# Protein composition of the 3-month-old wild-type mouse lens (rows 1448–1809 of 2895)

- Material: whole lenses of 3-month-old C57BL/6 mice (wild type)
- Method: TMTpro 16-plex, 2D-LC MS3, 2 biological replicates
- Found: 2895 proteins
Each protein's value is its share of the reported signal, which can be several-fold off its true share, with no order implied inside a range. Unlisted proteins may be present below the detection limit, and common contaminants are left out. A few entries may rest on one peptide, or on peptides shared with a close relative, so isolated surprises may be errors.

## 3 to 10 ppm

| Gene | Protein |
| --- | --- |
| Aacs | Acetoacetyl-CoA synthetase |
| Aagab | Alpha- and gamma-adaptin-binding protein p34 |
| Abi2 | Abl interactor 2 |
| Acad11 | Acyl-CoA dehydrogenase family member 11 |
| Acadm | Medium-chain specific acyl-CoA dehydrogenase, mitochondrial |
| Acadsb | Short/branched chain specific acyl-CoA dehydrogenase, mitochondrial |
| Acadvl | Very long-chain specific acyl-CoA dehydrogenase, mitochondrial |
| Acat1 | Acetyl-CoA acetyltransferase, mitochondrial |
| Acsl3 | Fatty acid CoA ligase Acsl3 |
| Adprs | ADP-ribosylhydrolase ARH3 |
| Agfg1 | Arf-GAP domain and FG repeat-containing protein 1 |
| Akr1c18 | Aldo-keto reductase family 1 member C18 |
| Alcam | CD166 antigen |
| Aldh16a1 | Aldehyde dehydrogenase family 16 member A1 |
| Aldh1b1 | Aldehyde dehydrogenase X, mitochondrial |
| Aldh1l1 | Cytosolic 10-formyltetrahydrofolate dehydrogenase |
| Aldh4a1 | Delta-1-pyrroline-5-carboxylate dehydrogenase, mitochondrial |
| Anp32e | Acidic leucine-rich nuclear phosphoprotein 32 family member E |
| Anxa7 | Annexin A7 |
| Arhgap12 | Rho GTPase-activating protein 12 |
| Arl8b | ADP-ribosylation factor-like protein 8B |
| Armc6 | Armadillo repeat-containing protein 6 |
| Arpc1b | Actin-related protein 2/3 complex subunit 1B |
| Arpin | Arpin |
| Asap1 | Arf-GAP with SH3 domain, ANK repeat and PH domain-containing protein 1 |
| Asns | Asparagine synthetase [glutamine-hydrolyzing] |
| Atg4b | Cysteine protease ATG4B |
| Atg7 | Ubiquitin-like modifier-activating enzyme ATG7 |
| Atp6v1d | V-type proton ATPase subunit D |
| Atp6v1f | V-type proton ATPase subunit F |
| Atp6v1g1 | V-type proton ATPase subunit G 1 |
| Atp8a2 | Phospholipid-transporting ATPase IB |
| Babam1 | BRISC and BRCA1-A complex member 1 |
| Bag1 | BAG family molecular chaperone regulator 1 |
| Bclaf1 | Bcl-2-associated transcription factor 1 |
| Birc7 | Baculoviral IAP repeat-containing protein 7 |
| Capn1 | Calpain-1 catalytic subunit |
| Casp7 | Caspase-7 |
| Cc2d1b | Coiled-coil and C2 domain-containing protein 1B |
| Ccs | Copper chaperone for superoxide dismutase |
| Cdc34 | Ubiquitin-conjugating enzyme E2 R1 |
| Cfap36 | Cilia- and flagella-associated protein 36 |
| Chkb | Choline/ethanolamine kinase |
| Chmp1b1 | Charged multivesicular body protein 1B1 |
| Chmp3 | Charged multivesicular body protein 3 |
| Chmp5 | Charged multivesicular body protein 5 |
| Chn1 | N-chimaerin |
| Ciapin1 | Anamorsin |
| Cisd2 | CDGSH iron-sulfur domain-containing protein 2 |
| Clasp1 | CLIP-associating protein 1 |
| Cmas | N-acylneuraminate cytidylyltransferase |
| Cnot1 | CCR4-NOT transcription complex subunit 1 |
| Col4a2 | Collagen alpha-2(IV) chain |
| Commd2 | COMM domain-containing protein 2 |
| Cox6b1 | Cytochrome c oxidase subunit 6B1 |
| Cp | Ceruloplasmin |
| Cpeb4 | Cytoplasmic polyadenylation element-binding protein 4 |
| Cpne3 | Copine-3 |
| Csnk1a1 | Casein kinase I isoform alpha |
| Ctsz | Cathepsin Z |
| Dcun1d1 | DCN1-like protein 1 |
| Ddx23 | RNA helicase |
| Decr1 | 2,4-dienoyl-CoA reductase [(3E)-enoyl-CoA-producing], mitochondrial |
| Denr | Density-regulated protein |
| Dera | Deoxyribose-phosphate aldolase |
| Dhrs1 | Dehydrogenase/reductase SDR family member 1 |
| Dipk2a | Divergent protein kinase domain 2A |
| Dkc1 | H/ACA ribonucleoprotein complex subunit DKC1 |
| Dmtn | Dematin |
| Dnaaf5 | Dynein axonemal assembly factor 5 |
| Dnajb11 | DnaJ homolog subfamily B member 11 |
| Dnajc2 | DnaJ homolog subfamily C member 2 |
| Dnmbp | Dynamin-binding protein |
| Dtymk | Thymidylate kinase |
| Dynlt1 | Dynein light chain Tctex-type 1 |
| Echdc1 | Ethylmalonyl-CoA decarboxylase |
| Edf1 | Endothelial differentiation-related factor 1 |
| Eea1 | Early endosome antigen 1 |
| Eef1e1 | Eukaryotic translation elongation factor 1 epsilon-1 |
| Eif2b3 | Eukaryotic translation initiation factor 2B, subunit 3 |
| Eif2b4 | Translation initiation factor eIF2B subunit delta |
| Eif2b5 | Translation initiation factor eIF2B subunit epsilon |
| Eif6 | Eukaryotic translation initiation factor 6 |
| Elmo2 | Engulfment and cell motility protein 2 |
| Emc7 | Endoplasmic reticulum membrane protein complex subunit 7 |
| Eml4 | Echinoderm microtubule-associated protein-like 4 |
| Eno2 | Gamma-enolase |
| Enoph1 | Enolase-phosphatase E1 |
| Epb41l4a | Band 4.1-like protein 4A |
| Ephx1 | Epoxide hydrolase 1 |
| Eps15 | Epidermal growth factor receptor substrate 15 |
| Erh | Enhancer of rudimentary homolog |
| Exoc8 | Exocyst complex component 8 |
| Fam107b | Protein FAM107B |
| FAM120A | Constitutive coactivator of PPAR-gamma-like protein 1 |
| Fbn2 | Fibrillin-2 |
| Fbxo22 | F-box only protein 22 |
| Flnc | Filamin-C |
| Fmnl2 | Formin-like protein 2 |
| Fryl | FRY like transcription coactivator |
| Fsd1 | Fibronectin type III and SPRY domain-containing protein 1 |
| Fstl1 | Follistatin-related protein 1 |
| Fyco1 | FYVE and coiled-coil domain-containing protein 1 |
| Gak | Cyclin-G-associated kinase |
| Gbe1 | 1,4-alpha-glucan-branching enzyme |
| Get4 | Golgi to ER traffic protein 4 homolog |
| Gga1 | ADP-ribosylation factor-binding protein GGA1 |
| Glb1 | Beta-galactosidase |
| Gna11 | Guanine nucleotide-binding protein subunit alpha-11 |
| Gnpnat1 | Glucosamine 6-phosphate N-acetyltransferase |
| Golga4 | Golgin subfamily A member 4 |
| Gorasp2 | Golgi reassembly-stacking protein 2 |
| Gphn | Gephyrin |
| Gtf2i | General transcription factor II-I |
| H1-1 | Histone H1.1 |
| H1-4 | Histone H1.4 |
| H2ac4 | Histone H2A type 1-B |
| H2ax | Histone H2AX |
| H2az1 | Histone H2A.Z |
| Hdac2 | Histone deacetylase 2 |
| Hexb | Beta-hexosaminidase subunit beta |
| Hgs | Hepatocyte growth factor-regulated tyrosine kinase substrate |
| Hk1 | Hexokinase-1 |
| Hk2 | Hexokinase-2 |
| Hmbs | Porphobilinogen deaminase |
| Hnrnpdl | Heterogeneous nuclear ribonucleoprotein D-like |
| Hp1bp3 | Heterochromatin protein 1-binding protein 3 |
| Hspa2 | Heat shock-related 70 kDa protein 2 |
| Hspb2 | Heat shock protein beta-2 |
| Idh3b | Isocitrate dehydrogenase |
| Idh3g | Isocitrate dehydrogenase [NAD] subunit gamma 1, mitochondrial |
| Igf2bp3 | Insulin-like growth factor 2 mRNA-binding protein 3 |
| Igf2r | Cation-independent mannose-6-phosphate receptor |
| Impact | Protein IMPACT |
| Inf2 | Inverted formin-2 |
| Inpp5a | Inositol polyphosphate-5-phosphatase A |
| Ints3 | Integrator complex subunit 3 |
| Iqca1 | Dynein regulatory complex protein 11 |
| Itgav | Integrin alpha-V |
| Khdrbs1 | KH domain-containing, RNA-binding, signal transduction-associated protein 1 |
| Khsrp | Far upstream element-binding protein 2 |
| Kifbp | KIF-binding protein |
| Klhdc8b | Kelch domain-containing protein 8B |
| Kpna2 | Importin subunit alpha-1 |
| Ktn1 | Kinectin |
| Lama2 | Laminin subunit alpha-2 |
| Lamp2 | Lysosome-associated membrane glycoprotein 2 |
| Lancl2 | LanC-like protein 2 |
| Lcmt1 | Leucine carboxyl methyltransferase 1 |
| Lgmn | Legumain |
| Lman1 | Protein ERGIC-53 |
| Lman2 | Vesicular integral-membrane protein VIP36 |
| Lmnb2 | Lamin-B2 |
| Lnpk | Endoplasmic reticulum junction formation protein lunapark |
| Lrrc20 | Leucine-rich repeat-containing protein 20 |
| Lrrc40 | Leucine-rich repeat-containing protein 40 |
| Lsm8 | U6 snRNA-associated Sm-like protein LSm8 |
| Luc7l2 | Putative RNA-binding protein Luc7-like 2 |
| Mab21l1 | Putative nucleotidyltransferase MAB21L1 |
| Macroh2a2 | Core histone macro-H2A.2 |
| Map1s | Microtubule-associated protein 1S |
| Map2k4 | Dual specificity mitogen-activated protein kinase kinase 4 |
| Mapk10 | Mitogen-activated protein kinase 10 |
| Mapk14 | Mitogen-activated protein kinase 14 |
| Marcks | Myristoylated alanine-rich C-kinase substrate |
| Mark3 | MAP/microtubule affinity-regulating kinase 3 |
| Mat2a | S-adenosylmethionine synthase isoform type-2 |
| Mcts2 | Malignant T-cell-amplified sequence 2 |
| Me2 | NAD-dependent malic enzyme, mitochondrial |
| Mecp2 | Methyl-CpG-binding protein 2 |
| Mettl13 | eEF1A lysine and N-terminal methyltransferase |
| Mia3 | Transport and Golgi organization protein 1 homolog |
| Mlf2 | Myeloid leukemia factor 2 |
| Mob3b | MOB kinase activator 3B |
| Mocs3 | Adenylyltransferase and sulfurtransferase MOCS3 |
| Mpdu1 | Mannose-P-dolichol utilization defect 1 protein |
| Mrpl37 | Large ribosomal subunit protein mL37 |
| Msi2 | RNA-binding protein Musashi homolog 2 |
| Msto1 | Protein misato homolog 1 |
| Mt2 | Metallothionein-2 |
| Mtch1 | Mitochondrial carrier homolog 1 |
| Mtch2 | Mitochondrial carrier homolog 2 |
| Mtco2 | Cytochrome c oxidase subunit 2 |
| Mthfs | 5-formyltetrahydrofolate cyclo-ligase |
| Mtrex | Exosome RNA helicase MTR4 |
| Mvk | Mevalonate kinase |
| Myo16 | Unconventional myosin-XVI |
| Myo18a | Unconventional myosin-XVIIIa |
| Naa10 | N-alpha-acetyltransferase 10 |
| Naa12 | N-terminal amino-acid N(alpha)-acetyltransferase NatA |
| Naa40 | N-alpha-acetyltransferase 40 |
| Nagk | N-acetyl-D-glucosamine kinase |
| Nampt | Nicotinamide phosphoribosyltransferase |
| Nbea | Neurobeachin |
| Ndrg3 | Protein NDRG3 |
| Ndufa10 | NADH dehydrogenase [ubiquinone] 1 alpha subcomplex subunit 10, mitochondrial |
| Ndufb11 | NADH dehydrogenase [ubiquinone] 1 beta subcomplex subunit 11, mitochondrial |
| Ndufb6 | NADH dehydrogenase [ubiquinone] 1 beta subcomplex subunit 6 |
| Nhs | NHS actin remodeling regulator |
| Nit1 | Deaminated glutathione amidase |
| Nmt2 | Glycylpeptide N-tetradecanoyltransferase 2 |
| Nnt | NAD(P) transhydrogenase, mitochondrial |
| Nol3 | Nucleolar protein 3 |
| Nt5c2 | Cytosolic purine 5'-nucleotidase |
| Nt5c3b | 7-methylguanosine phosphate-specific 5'-nucleotidase |
| Nucks1 | Nuclear ubiquitous casein and cyclin-dependent kinase substrate 1 |
| Nudt14 | Uridine diphosphate glucose pyrophosphatase NUDT14 |
| Nudt16 | U8 snoRNA-decapping enzyme |
| Nudt22 | Uridine diphosphate glucose pyrophosphatase NUDT22 |
| Ociad1 | OCIA domain-containing protein 1 |
| Ogfr | Opioid growth factor receptor |
| Osbpl11 | Oxysterol-binding protein-related protein 11 |
| Oxct1 | Succinyl-CoA:3-ketoacid coenzyme A transferase 1, mitochondrial |
| Oxsr1 | Serine/threonine-protein kinase OSR1 |
| Pabpc4 | Polyadenylate-binding protein |
| Paip1 | Polyadenylate-binding protein-interacting protein 1 |
| Palld | Palladin |
| Pbdc1 | Protein PBDC1 |
| Pbld1 | Phenazine biosynthesis-like domain-containing protein 1 |
| Pc | Pyruvate carboxylase, mitochondrial |
| Pcbd2 | Pterin-4-alpha-carbinolamine dehydratase 2 |
| Pcna | Proliferating cell nuclear antigen |
| Pdcd4 | Programmed cell death protein 4 |
| Pdxdc1 | Pyridoxal-dependent decarboxylase domain-containing protein 1 |
| Pef1 | Peflin |
| Pfdn4 | Prefoldin subunit 4 |
| Phkb | Phosphorylase b kinase regulatory subunit beta |
| Picalm | Phosphatidylinositol-binding clathrin assembly protein |
| Pin4 | Peptidyl-prolyl cis-trans isomerase NIMA-interacting 4 |
| Pip4k2c | Phosphatidylinositol 5-phosphate 4-kinase type-2 gamma |
| Pithd1 | PITH domain-containing protein 1 |
| Pkn1 | Serine/threonine-protein kinase N1 |
| Pkp2 | Plakophilin-2 |
| Plxnb2 | Plexin-B2 |
| Pmpca | Mitochondrial-processing peptidase subunit alpha |
| Pofut1 | GDP-fucose protein O-fucosyltransferase 1 |
| Ppig | Peptidyl-prolyl cis-trans isomerase G |
| Ppp3ca | Protein phosphatase 3 catalytic subunit alpha |
| Ppp3r1 | Calcineurin subunit B type 1 |
| Ppp6r3 | Serine/threonine-protein phosphatase 6 regulatory subunit 3 |
| Prickle1 | Prickle-like protein 1 |
| Prkra | Interferon-inducible double-stranded RNA-dependent protein kinase activator A |
| Prox1 | Prospero homeobox protein 1 |
| Prps2 | Ribose-phosphate pyrophosphokinase 2 |
| Prrc1 | Protein PRRC1 |
| Prrc2c | Protein PRRC2C |
| Prune1 | Exopolyphosphatase PRUNE1 |
| Psmd10 | 26S proteasome non-ATPase regulatory subunit 10 |
| Ptpn23 | Tyrosine-protein phosphatase non-receptor type 23 |
| Pts | 6-pyruvoyl tetrahydrobiopterin synthase |
| Rab3a | Ras-related protein Rab-3A |
| Rab5b | Ras-related protein Rab-5B |
| Rad23a | UV excision repair protein RAD23 homolog A |
| Ranbp3 | Ran-binding protein 3 |
| Rap1a | Ras-related protein Rap-1A |
| Rap2c | Ras-related protein Rap-2c |
| Rars2 | Probable arginine--tRNA ligase, mitochondrial |
| Rbbp7 | Histone-binding protein RBBP7 |
| Rbm39 | RNA-binding protein 39 |
| Rcc2 | Protein RCC2 |
| Rcn3 | Reticulocalbin-3 |
| Rdh11 | Retinol dehydrogenase 11 |
| Rho | Rhodopsin |
| Riok3 | Serine/threonine-protein kinase RIO3 |
| RO60 | RNA-binding protein Ro60 |
| Rock2 | Rho-associated protein kinase 2 |
| Rplp1 | Large ribosomal subunit protein P1 |
| Rptor | Regulatory-associated protein of mTOR |
| Rrm1 | Ribonucleoside-diphosphate reductase large subunit |
| Rwdd1 | RWD domain-containing protein 1 |
| Saal1 | Protein SAAL1 |
| Sae1 | SUMO-activating enzyme subunit 1 |
| Sag | S-arrestin |
| Scamp3 | Secretory carrier-associated membrane protein 3 |
| Scamp5 | Secretory carrier-associated membrane protein 5 |
| Sdhc | Succinate dehydrogenase cytochrome b560 subunit, mitochondrial |
| Sdhd | Succinate dehydrogenase [ubiquinone] cytochrome b small subunit, mitochondrial |
| Sec61a1 | Protein transport protein Sec61 subunit alpha isoform 1 |
| Selenow | Selenoprotein W |
| Sephs1 | Selenide, water dikinase 1 |
| Sesn3 | Sestrin-3 |
| Sh3bgrl | Adapter Sh3bgrl |
| Sh3bgrl3 | SH3 domain-binding glutamic acid-rich-like protein 3 |
| Sh3gl1 | Endophilin-A2 |
| Shmt1 | Serine hydroxymethyltransferase, cytosolic |
| Sipa1l3 | Signal-induced proliferation-associated 1-like protein 3 |
| Slc20a2 | Sodium-dependent phosphate transporter 2 |
| Slc25a39 | Mitochondrial glutathione transporter SLC25A39 |
| Slc2a1 | Solute carrier family 2, facilitated glucose transporter member 1 |
| Slc38a2 | Sodium-coupled neutral amino acid symporter 2 |
| Slc7a1 | High affinity cationic amino acid transporter 1 |
| Slc7a2 | Cationic amino acid transporter 2 |
| Slc7a5 | Large neutral amino acids transporter small subunit 1 |
| Smap1 | Stromal membrane-associated protein 1 |
| Smc3 | Structural maintenance of chromosomes protein 3 |
| Smu1 | WD40 repeat-containing protein SMU1 |
| Snap91 | Clathrin coat assembly protein AP180 |
| Snrnp70 | U1 small nuclear ribonucleoprotein 70 kDa |
| Sntb2 | Beta-2-syntrophin |
| Snx12 | Sorting nexin-12 |
| Snx27 | Sorting nexin-27 |
| Spcs2 | Signal peptidase complex subunit 2 |
| Spg21 | Maspardin |
| Spryd4 | SPRY domain-containing protein 4 |
| Sra1 | Steroid receptor RNA activator 1 |
| Srp14 | Signal recognition particle 14 kDa protein |
| Srp9 | Signal recognition particle 9 kDa protein |
| Srsf6 | Serine/arginine-rich splicing factor 6 |
| Stam2 | Signal transducing adapter molecule 2 |
| Strip1 | Striatin-interacting protein 1 |
| Stt3a | Dolichyl-diphosphooligosaccharide--protein glycosyltransferase subunit STT3A |
| Stt3b | Dolichyl-diphosphooligosaccharide--protein glycosyltransferase subunit STT3B |
| Stx7 | Syntaxin-7 |
| Stxbp3 | Syntaxin-binding protein 3 |
| Stxbp6 | Syntaxin-binding protein 6 |
| Suclg2 | Succinate--CoA ligase [GDP-forming] subunit beta, mitochondrial |
| Susd2 | Sushi domain-containing protein 2 |
| Tacc1 | Transforming acidic coiled-coil-containing protein 1 |
| Tbce | Tubulin-specific chaperone E |
| Tes | Testin |
| Thoc3 | THO complex subunit 3 |
| Thumpd1 | THUMP domain-containing protein 1 |
| Thumpd3 | tRNA (guanine(6)-N(2))-methyltransferase THUMP3 |
| Tial1 | Nucleolysin TIAR |
| Timm17b | Mitochondrial import inner membrane translocase subunit Tim17-B |
| Tmed9 | Transmembrane emp24 domain-containing protein 9 |
| Tmem205 | Transmembrane protein 205 |
| Tmem40 | Transmembrane protein 40 |
| Tnpo3 | Transportin-3 |
| Tollip | Toll-interacting protein |
| Tomm34 | Mitochondrial import receptor subunit TOM34 |
| Tomm40 | Mitochondrial import receptor subunit TOM40 homolog |
| Tomm70 | Mitochondrial import receptor subunit TOM70 |
| Tra2b | Transformer-2 protein homolog beta |
| Trap1 | Heat shock protein 75 kDa, mitochondrial |
| Trappc1 | Trafficking protein particle complex subunit 1 |
| Trappc11 | Trafficking protein particle complex subunit 11 |
| Trim26 | Tripartite motif-containing protein 26 |
| Tsen34 | tRNA-splicing endonuclease subunit Sen34 |
| Ttc27 | Tetratricopeptide repeat protein 27 |
| Tubb3 | Tubulin beta-3 chain |
| Tubg1 | Tubulin gamma-1 chain |
| Ube2h | Ubiquitin-conjugating enzyme E2 H |
| Ube2v2 | Ubiquitin-conjugating enzyme E2 variant 2 |
| Ube3a | Ubiquitin-protein ligase E3A |
| Ubl5 | Ubiquitin-like protein 5 |
| Ubqln1 | Ubiquilin-1 |
| Ubxn6 | UBX domain-containing protein 6 |
| Ufl1 | E3 UFM1-protein ligase 1 |
| Uqcrb | Cytochrome b-c1 complex subunit 7 |
| Usp15 | Ubiquitin carboxyl-terminal hydrolase 15 |
| Usp24 | Ubiquitin carboxyl-terminal hydrolase 24 |
| Usp7 | Ubiquitin carboxyl-terminal hydrolase 7 |
| Vapb | Vesicle-associated membrane protein-associated protein B |
| Vit | Vitrin |
| Vps26b | Vacuolar protein sorting-associated protein 26B |
| Vps28 | Vacuolar protein sorting-associated protein 28 homolog |
| Vps45 | Vacuolar protein sorting-associated protein 45 |
| Washc3 | WASH complex subunit 3 |
| Wfs1 | Wolframin |
| Wnt7b | Protein Wnt-7b |
| Xrcc6 | X-ray repair cross-complementing protein 6 |